**fumarate hydratase (LOC107953056), Gossypium hirsutum**

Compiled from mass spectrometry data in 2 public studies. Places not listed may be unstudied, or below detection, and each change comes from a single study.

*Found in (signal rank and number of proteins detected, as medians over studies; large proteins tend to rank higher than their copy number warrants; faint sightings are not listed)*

- mature pollen | rank 62 of 4400 (1 study)
- pollen, uninucleate microspore stage | rank 140 of 4400 (1 study)
- anther | rank 120 of 3100 (1 study)
- pollen, tetrad stage | rank 150 of 4400 (1 study)
- pollen, binucleate microspore stage | rank 180 of 4500 (1 study)
- pollen | rank 190 of 810 (1 study)
- leaf | rank 830 of 3000 (1 study)